Title: Glycine max LOC100794995 SEC7 domain-containing protein

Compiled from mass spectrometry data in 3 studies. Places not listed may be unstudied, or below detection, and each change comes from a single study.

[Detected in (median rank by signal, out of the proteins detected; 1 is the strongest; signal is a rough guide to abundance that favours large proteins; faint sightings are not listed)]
* leaf  rank 2200 of 7200 (1 study)
* radicle  rank 1600 of 3100 (1 study)
* root  rank 2200 of 5500 (1 study)